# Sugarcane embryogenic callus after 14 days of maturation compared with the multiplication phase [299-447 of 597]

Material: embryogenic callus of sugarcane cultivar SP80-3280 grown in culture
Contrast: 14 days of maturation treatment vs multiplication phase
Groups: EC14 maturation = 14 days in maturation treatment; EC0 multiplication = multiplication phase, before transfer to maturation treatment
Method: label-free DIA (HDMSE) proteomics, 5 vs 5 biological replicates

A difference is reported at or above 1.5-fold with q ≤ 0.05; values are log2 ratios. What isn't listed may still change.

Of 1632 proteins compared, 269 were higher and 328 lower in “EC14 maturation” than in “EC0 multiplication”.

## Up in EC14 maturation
Monothiol glutaredoxin-S11 (Sspon.01G0020770-1A): +1.1, 5/5 agree, q=0.0002; alcohol dehydrogenase 1 isoform X1 (Sspon.01G0027970-2D): +1.0, 5/5 agree, q=1e-05; Coatomer subunit beta'-3 (Sspon.04G0015280-1A): +1.0, 5/5 agree, q=9e-05; isocitrate dehydrogenase (Sspon.03G0010040-1P): +1.0, 5/5 agree, q=6e-05; probable inactive 2-oxoglutarate-dependent dioxygenase AOP2 (Sspon.06G0006340-1A): +1.0, 5/5 agree, q=0.001; mitochondrial Rho GTPase 1 (Sspon.01G0031120-2D): +1.0, 5/5 agree, q=6e-05; UDP-glucose 6-dehydrogenase 2 (Sspon.01G0023150-1A): +1.0, 5/5 agree, q=0.0007; Alanine aminotransferase 2 (Sspon.01G0042790-1B): +1.0, 5/5 agree, q=0.0001; isocitrate dehydrogenase (Sspon.05G0007390-1A): +1.0, 5/5 agree, q=0.005; catalase (Sspon.08G0000880-2B): +1.0, 5/5 agree, q=9e-06; phosphoglucomutase, cytoplasmic 2 (Sspon.01G0026860-1A): +1.0, 5/5 agree, q=5e-07; aspartate aminotransferase, cytoplasmic (Sspon.03G0006020-1A): +1.0, 5/5 agree, q=4e-05; peroxisomal acyl-coenzyme A oxidase 1 (Sspon.08G0014240-1A): +1.0, 5/5 agree, q=4e-05; dynamin-related protein 5A (Sspon.03G0009040-1P): +1.0, 5/5 agree, q=0.0008; cytochrome b5 (Sspon.07G0027630-2D): +1.0, 5/5 agree, q=3e-06; ubiquitin-conjugating enzyme E2 36 (Sspon.03G0009210-1P): +1.0, 5/5 agree, q=6e-05; probable pyridoxal 5'-phosphate synthase subunit PDX1.1 (Sspon.02G0026110-1A): +1.0, 5/5 agree, q=4e-05; carbamoyl-phosphate synthase large chain, chloroplastic (Sspon.03G0012910-2B): +1.0, 5/5 agree, q=0.0001; probable acyl-activating enzyme 17, peroxisomal isoform X1 (Sspon.02G0015440-1A): +0.9, 5/5 agree, q=0.0006; protein TPR1 isoform X1 (Sspon.03G0017500-1A): +0.9, 5/5 agree, q=6e-05; Coatomer subunit gamma (Sspon.01G0007780-2D): +0.9, 5/5 agree, q=0.0002; UDP-glucose 6-dehydrogenase 4 (Sspon.01G0006050-1A): +0.9, 5/5 agree, q=0.0001; soluble inorganic pyrophosphatase (Sspon.07G0007080-1A): +0.9, 5/5 agree, q=0.0003; Alcohol dehydrogenase 1 (Sspon.05G0016040-1P): +0.9, 5/5 agree, q=0.0003; aspartate--tRNA ligase 2, cytoplasmic-like (Sspon.03G0024450-1A): +0.9, 5/5 agree, q=0.0002; transmembrane protein 214-A (Sspon.03G0035610-1B): +0.9, 5/5 agree, q=0.002; succinate dehydrogenase1 (Sspon.02G0052170-1C): +0.9, 5/5 agree, q=2e-06.
soluble starch synthase I (Sspon.08G0014350-1A): +0.9, 5/5 agree, q=0.0004; calcium-transporting ATPase 4, endoplasmic reticulum-type (Sspon.01G0039030-1B): +0.9, 5/5 agree, q=0.0006; GTP-binding protein YPTM2 (Sspon.04G0007070-1A): +0.9, 5/5 agree, q=2e-05; coatomer subunit gamma-2 (Sspon.02G0022690-2P): +0.9, 5/5 agree, q=4e-05; T-complex protein 1 subunit zeta 1 (Sspon.02G0032960-2C): +0.9, 5/5 agree, q=8e-05; adenine phosphoribosyltransferase 1 (Sspon.02G0030070-1A): +0.9, 5/5 agree, q=0.0003; triosephosphate isomerase, cytosolic (Sspon.03G0002980-1A): +0.9, 5/5 agree, q=2e-05; Protein transport protein SEC13 homolog B (Sspon.02G0021520-1A): +0.9, 5/5 agree, q=0.0003; ferredoxin--NADP reductase, root isozyme, chloroplastic (Sspon.01G0029600-1A): +0.9, 5/5 agree, q=0.03; malate dehydrogenase, chloroplastic (Sspon.06G0021590-1B): +0.9, 5/5 agree, q=0.0008; alcohol dehydrogenase 1 (Sspon.05G0016040-1A): +0.8, 5/5 agree, q=0.0001; Tubulin beta-7 chain (Sspon.01G0029450-1A): +0.8, 5/5 agree, q=0.002; eukaryotic translation initiation factor 3 subunit A (Sspon.03G0022710-2B): +0.8, 5/5 agree, q=0.0002; mitochondrial-processing peptidase subunit alpha-like (Sspon.03G0022790-3C): +0.8, 5/5 agree, q=5e-05; beta-adaptin-like protein C (Sspon.01G0010070-1A): +0.8, 5/5 agree, q=0.0003; Fanconi anemia group I protein homolog (Sspon.01G0009320-1P): +0.8, 5/5 agree, q=0.002; pyrophosphate--fructose 6-phosphate 1-phosphotransferase subunit alpha (Sspon.02G0017180-2C): +0.8, 5/5 agree, q=0.0001; 3-ketoacyl-CoA thiolase 2, peroxisomal (Sspon.01G0019000-2B): +0.8, 5/5 agree, q=0.004; RuBisCO large subunit-binding protein subunit beta, chloroplastic (Sspon.04G0021080-1A): +0.8, 5/5 agree, q=0.003; sucrose synthase 1 (Sspon.08G0022540-2C): +0.8, 5/5 agree, q=0.001; aminomethyltransferase, mitochondrial (Sspon.05G0002990-1P): +0.8, 5/5 agree, q=0.0007; methyl-CpG-binding domain-containing protein 11-like (Sspon.02G0031690-2B): +0.8, 5/5 agree, q=0.004; chaperone protein ClpC2, chloroplastic (Sspon.07G0020790-1A): +0.8, 5/5 agree, q=0.002; protein SRC2 homolog (Sspon.02G0018440-2B): +0.8, 5/5 agree, q=0.0002; Glycine--tRNA ligase mitochondrial 1 (Sspon.06G0003050-1A): +0.8, 5/5 agree, q=0.0004; glutamate decarboxylase 1 (Sspon.07G0015110-2B): +0.8, 5/5 agree, q=0.03; Protein RETICULATA-RELATED 3, chloroplastic (Sspon.03G0040220-1C): +0.8, 5/5 agree, q=0.002.
60S ribosomal protein L10-3 (Sspon.01G0022700-1A): +0.8, 5/5 agree, q=2e-05; heat shock 70 kDa protein, mitochondrial (Sspon.02G0011520-1A): +0.8, 5/5 agree, q=0.001; Coatomer subunit beta'-3 (Sspon.08G0023580-2D): +0.7, 5/5 agree, q=0.0001; T-complex protein 1 subunit eta (Sspon.04G0013530-1A): +0.7, 5/5 agree, q=0.0002; pyruvate orthophosphate dikinase (Sspon.07G0008260-1A): +0.7, 5/5 agree, q=0.001; calcium-dependent protein kinase 24 (Sspon.05G0018290-1A): +0.7, 5/5 agree, q=0.008; cysteine proteinase inhibitor (Sspon.03G0004220-1A): +0.7, 5/5 agree, q=0.04; Heat shock 70 kDa protein 6 chloroplastic (Sspon.03G0001660-1A): +0.7, 5/5 agree, q=7e-05; DExH-box ATP-dependent RNA helicase DExH17 (Sspon.04G0008380-3D): +0.7, 5/5 agree, q=0.001; heat shock protein 90-6, mitochondrial (Sspon.02G0044450-3D): +0.7, 5/5 agree, q=0.0004; thioredoxin reductase NTRA (Sspon.08G0008900-1A): +0.7, 5/5 agree, q=0.01; Clathrin, heavy chain (Sspon.05G0029660-1B): +0.7, 5/5 agree, q=0.0001; phosphoserine aminotransferase 1, chloroplastic-like (Sspon.01G0003170-3C): +0.7, 5/5 agree, q=0.002; ubiquitin-fold modifier 1 (Sspon.07G0029590-2C): +0.7, 5/5 agree, q=0.0004; ras-related protein Rab7 (Sspon.03G0024570-1A): +0.7, 4/5 agree, q=0.04; isopentenyl-diphosphate Delta-isomerase I (Sspon.02G0006000-3D): +0.7, 5/5 agree, q=0.003; adenylate kinase 4 (Sspon.06G0010370-1A): +0.7, 5/5 agree, q=0.01; phosphoglycerate kinase, cytosolic (Sspon.04G0017410-1P): +0.7, 5/5 agree, q=0.0001; trifunctional UDP-glucose 4,6-dehydratase/UDP-4-keto-6-deoxy-D-glucose 3,5-epimerase/UDP-4-keto-L-rhamnose-reductase RHM1 (Sspon.01G0052050-1C): +0.7, 5/5 agree, q=8e-05; ATP-dependent Clp protease proteolytic subunit (Sspon.04G0007720-3C): +0.7, 5/5 agree, q=0.01; T-complex protein 1 subunit zeta 1 (Sspon.02G0032960-1B): +0.7, 5/5 agree, q=0.0007.

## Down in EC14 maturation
late embryogenesis abundant protein 1 (Sspon.01G0008640-1A): -1.2, 5/5 agree, q=9e-05; poly (Sspon.04G0012020-1A): -1.2, 5/5 agree, q=0.004; methyl-CpG-binding domain-containing protein 11-like (Sspon.02G0053370-1C): -1.2, 5/5 agree, q=5e-05; Restorer of fertility2 (Sspon.08G0010120-1A): -1.2, 5/5 agree, q=0.0007; predicted protein (Sspon.08G0024140-1P): -1.2, 5/5 agree, q=0.0003; SWIB/MDM2 domain containing protein (Sspon.01G0026700-3D): -1.2, 5/5 agree, q=0.003; glucan endo-1,3-beta-glucosidase 3 (Sspon.01G0006300-2B): -1.2, 5/5 agree, q=0.0008; GEM-like protein 5 (Sspon.02G0027100-1A): -1.2, 5/5 agree, q=8e-05; calmodulin-binding protein 60 B-like (Sspon.04G0017070-1A): -1.2, 5/5 agree, q=0.0005; NADP-dependent malic enzyme (Sspon.03G0006680-2D): -1.2, 5/5 agree, q=6e-05; homogentisate 1,2-dioxygenase (Sspon.08G0013010-1A): -1.2, 5/5 agree, q=3e-06; calcium-dependent protein kinase (Sspon.02G0006720-1A): -1.2, 5/5 agree, q=0.0002; Chitinase 2 (Sspon.05G0017040-1A): -1.2, 5/5 agree, q=0.0001; cysteine proteinase EP-B 2 (Sspon.03G0028600-1B): -1.2, 5/5 agree, q=0.01; CSC1-like protein ERD4 (Sspon.02G0024200-2B): -1.2, 5/5 agree, q=0.0003; Sister chromatid cohesion protein PDS5 B-B (Sspon.04G0008430-1A): -1.2, 5/5 agree, q=0.0004; chaperone protein ClpB2, chloroplastic (Sspon.01G0012590-1T): -1.2, 5/5 agree, q=0.0003; ADP glucose pyrophosphorylase2 (Sspon.07G0001370-3D): -1.2, 5/5 agree, q=0.003; chromatin remodeling protein EBS (Sspon.02G0041640-1B): -1.2, 5/5 agree, q=0.002; glucan endo-1,3-beta-glucosidase-like (Sspon.06G0019020-3C): -1.2, 5/5 agree, q=8e-05; 26S proteasome non-ATPase regulatory subunit 13 homolog B-like (Sspon.01G0053990-1C): -1.2, 5/5 agree, q=5e-05; glucan endo-1,3-beta-glucosidase 6 (Sspon.04G0018590-1A): -1.2, 5/5 agree, q=0.0002; basic 7S globulin (Sspon.06G0027590-1B): -1.1, 5/5 agree, q=7e-05; aldehyde dehydrogenase family 2 member B7, mitochondrial-like (Sspon.04G0035560-1D): -1.1, 5/5 agree, q=0.002; Protein TolB (Sspon.01G0032240-2B): -1.1, 5/5 agree, q=0.0002; glutathionine S-transferase (Sspon.02G0050670-1C): -1.1, 4/5 agree, q=0.02; germin-like protein 1-1 (Sspon.03G0016170-1A): -1.1, 5/5 agree, q=0.001; pyrophosphate-energized vacuolar membrane proton pump-like (Sspon.04G0016680-1P): -1.1, 5/5 agree, q=3e-06.
phospholipid-hydroperoxide glutathione peroxidase (Sspon.05G0005600-1A): -1.1, 5/5 agree, q=1e-06; hydroxyacylglutathione hydrolase cytoplasmic (Sspon.01G0038060-1B): -1.1, 5/5 agree, q=0.0002; glutamate decarboxylase 1 (Sspon.01G0027400-1A): -1.1, 5/5 agree, q=0.0002; peroxidase 4-like (Sspon.07G0016910-2B): -1.1, 5/5 agree, q=0.002; Glycosyl hydrolase family 31 protein (Sspon.08G0018720-1B): -1.1, 5/5 agree, q=0.001; purple acid phosphatase 2-like (Sspon.02G0044310-2C): -1.1, 5/5 agree, q=0.03; aldose 1-epimerase (Sspon.04G0009830-1P): -1.1, 5/5 agree, q=0.0003; Beta-hexosaminidase 2 (Sspon.01G0007650-1A): -1.1, 5/5 agree, q=0.0004; poly (Sspon.04G0012020-2D): -1.1, 5/5 agree, q=0.002; Putative patellin family protein (Sspon.07G0007390-4D): -1.0, 5/5 agree, q=0.0001; peroxidase 1 (Sspon.03G0034150-1B): -1.0, 5/5 agree, q=6e-05; alpha-mannosidase At3g26720 (Sspon.06G0014650-1A): -1.0, 5/5 agree, q=0.0004; alpha-galactosidase isoform X1 (Sspon.01G0020210-1A): -1.0, 3/3 agree, q=0.02; heat shock cognate 70 kDa protein (Sspon.01G0052010-1C): -1.0, 5/5 agree, q=2e-06; peroxidase 70-like (Sspon.04G0014420-1A): -1.0, 5/5 agree, q=0.01; putative aconitate hydratase, cytoplasmic (Sspon.02G0036640-2D): -1.0, 5/5 agree, q=0.002; methyl-CpG-binding domain-containing protein 11 (Sspon.02G0031680-2D): -1.0, 5/5 agree, q=0.001; succinate dehydrogenase subunit 5, mitochondrial (Sspon.03G0029880-1B): -1.0, 5/5 agree, q=0.001; Kynurenine formamidase (Sspon.04G0016560-2B): -1.0, 5/5 agree, q=0.0001; pyruvate dehydrogenase E1 component subunit alpha-2, mitochondrial (Sspon.04G0003870-1P): -1.0, 5/5 agree, q=0.003; galactokinase (Sspon.01G0031750-1A): -1.0, 5/5 agree, q=6e-05; BAG family molecular chaperone regulator 7 (Sspon.04G0020870-1A): -1.0, 5/5 agree, q=0.04; isopentenyl-diphosphate Delta-isomerase I (Sspon.02G0006000-1A): -1.0, 5/5 agree, q=2e-05; basic 7S globulin (Sspon.06G0027590-1P): -1.0, 5/5 agree, q=4e-05; cysteine proteinase inhibitor 4-like (Sspon.03G0028290-1B): -1.0, 5/5 agree, q=0.002; alpha-L-arabinofuranosidase 1 (Sspon.05G0020400-1P): -1.0, 5/5 agree, q=0.0001; Protein EXORDIUM-like 2 (Sspon.06G0000420-2B): -1.0, 5/5 agree, q=0.0001; methyl binding domain105 (Sspon.02G0045430-1B): -1.0, 5/5 agree, q=0.001.
probable serine protease EDA2 (Sspon.01G0021230-1A): -1.0, 5/5 agree, q=9e-05; pathogenesis-related protein 1 (Sspon.01G0008000-1A): -0.9, 5/5 agree, q=0.004; Histidine--tRNA ligase, cytoplasmic (Sspon.07G0012950-3C): -0.9, 5/5 agree, q=0.003; guanine nucleotide-binding protein subunit beta-like protein A (Sspon.07G0002670-1P): -0.9, 5/5 agree, q=0.005; Osmotin-like protein (Sspon.03G0003060-2C): -0.9, 5/5 agree, q=0.006; 2-alkenal reductase (NADP(+)-dependent)-like (Sspon.07G0034100-2D): -0.9, 5/5 agree, q=0.04; aspartic proteinase-like (Sspon.03G0015960-3C): -0.9, 5/5 agree, q=0.0003; embryonic protein DC-8 (Sspon.05G0031040-2D): -0.9, 5/5 agree, q=0.002; Glutathione S-transferase F11 (Sspon.01G0002010-1A): -0.9, 5/5 agree, q=0.0009; probable glutathione S-transferase GSTU1 (Sspon.05G0002870-2C): -0.9, 5/5 agree, q=0.003; Sucrose synthase 3 (Sspon.01G0009300-1A): -0.9, 5/5 agree, q=0.0003; 3-ketoacyl-CoA thiolase 2, peroxisomal-like (Sspon.04G0030660-1C): -0.9, 5/5 agree, q=0.0003; Uncharacterized conserved protein (UCP030210) (Sspon.08G0008980-1A): -0.9, 5/5 agree, q=0.006; globulin-1 S allele-like (Sspon.01G0048710-1B): -0.9, 5/5 agree, q=0.003; mannosylglycoprotein endo-beta-mannosidase (Sspon.07G0008690-1A): -0.9, 5/5 agree, q=0.0001; pyruvate kinase 1, cytosolic (Sspon.05G0016160-1A): -0.9, 5/5 agree, q=0.003; ADP-ribosylation factor-like protein 8a (Sspon.01G0005550-2B): -0.9, 5/5 agree, q=0.003; Thioredoxin superfamily protein (Sspon.02G0008920-1A): -0.9, 5/5 agree, q=0.04.